lea-1 Plant Late Embryo Abundant (LEA) related in Caenorhabditis elegans

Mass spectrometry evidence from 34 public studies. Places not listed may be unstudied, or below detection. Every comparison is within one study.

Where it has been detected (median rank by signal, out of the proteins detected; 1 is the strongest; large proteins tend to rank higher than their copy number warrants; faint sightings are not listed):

- whole animal — #100 of 4700 (4 studies, 22 to 250)
- germline — #59 of 720 (1 study)
- whole organism — #180 of 3800 (7 studies, 20 to 1500)
- embryo — #130 of 1900 (1 study)
- whole worm — #180 of 1400 (1 study)
- young adult — #290 of 3000 (4 studies, 170 to 1900)
- whole body — #360 of 3300 (8 studies, middle half 300 to 480)
- L4 larva — #260 of 1700 (1 study)
- adult worm — #300 of 2100 (1 study)
- gonad — #380 of 2500 (1 study)
- larva — #780 of 3300 (1 study)
- dauer larva — #1200 of 3100 (1 study)
- intestine — #1000 of 2100 (1 study)

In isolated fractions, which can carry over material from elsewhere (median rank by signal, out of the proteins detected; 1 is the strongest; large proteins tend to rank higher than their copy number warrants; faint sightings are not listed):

- whole-animal lysate, soluble fraction — #52 of 4000 (1 study)
- whole animal, polysomes — #170 of 2900 (1 study)
- larva, soluble fraction — #94 of 790 (1 study)
- whole-animal lysate, insoluble fraction — #530 of 2700 (1 study)

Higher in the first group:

- single whole adult Caenorhabditis elegans worms; adult day 10 vs adult day 1: 3-fold (n=10)
- single whole adult Caenorhabditis elegans worms; adult day 5 vs adult day 1: 1.8-fold (n=11)
- single whole adult Caenorhabditis elegans worms; adult day 10 vs adult day 5: 1.6-fold (n=10)
- whole adult C. elegans worms; day 5 vs day 1 of adulthood, wild type: 3.3-fold (n=4)
- whole adult C. elegans worms; day 15 vs day 1 of adulthood, wild type: 1.9-fold (n=4)
- whole adult C. elegans worms; daf-2(e1370) vs wild type, both at day 15 of adulthood: 2-fold (n=4)
- whole adult Caenorhabditis elegans worms fed E. coli HT115; adult day 12 vs adult day 2, both control RNAi: 2.1-fold (n=5)

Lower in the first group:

- insoluble fraction of lysate from non-synchronized hsp-17 deletion Caenorhabditis elegans heated at 37 °C; added Sip1 vs no added chaperone: 2.3-fold (n=4)

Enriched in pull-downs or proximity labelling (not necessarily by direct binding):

- streptavidin pull-downs from L4-stage Caenorhabditis elegans worms grown on OP50 with biotin at 25 C; MSTR-1::TurboID pull-down vs wild-type N2 (no TurboID): 150-fold (n=3)
- GFP-Trap pull-downs from Caenorhabditis elegans; GCN-1 pull-down vs N2 control: 5.5-fold (n=3)
- streptavidin pull-downs of biotinylated proteins from whole Caenorhabditis elegans animals; DAF-16::TurboID pull-down vs control line pull-down, wild-type background: 210-fold (n=3)
- streptavidin pull-downs of biotinylated proteins from whole Caenorhabditis elegans animals; DAF-16::TurboID pull-down in daf-2(e1370) vs control line pull-down: 180-fold (n=3)
- streptavidin pull-downs from Caenorhabditis elegans worms; UFD-3 TurboID pull-down vs no TurboID control: 3.9-fold (n=3)

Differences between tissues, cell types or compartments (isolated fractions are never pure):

- Caenorhabditis elegans; gonad vs intestine, single-worm tissue: 3.4-fold higher (n=6)
- Caenorhabditis elegans; gonad vs intestine, tissue pooled from five worms: 3.4-fold higher (n=4)
- Caenorhabditis elegans; gonad vs intestine: 14-fold higher (n=3)

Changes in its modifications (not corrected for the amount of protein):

- K1080 ubiquitination (diGly remnant on lysine) (H2FLK8): whole day-5 adult Caenorhabditis elegans worms; rpn-6 RNAi vs empty-vector RNAi: 2.9-fold lower (n=3)
- K1249 ubiquitination (diGly remnant on lysine) (H2FLK8): whole day-5 adult Caenorhabditis elegans worms; rpn-6 RNAi vs empty-vector RNAi: 6-fold lower (n=3)
- K534 ubiquitination (diGly remnant on lysine) (H2FLK8): whole day-5 adult Caenorhabditis elegans worms; rpn-6 RNAi vs empty-vector RNAi: 160-fold higher (n=3)
- K984 ubiquitination (diGly remnant on lysine) (H2FLK8): whole day-5 adult Caenorhabditis elegans worms; rpn-6 RNAi vs empty-vector RNAi: 2.5-fold lower (n=3)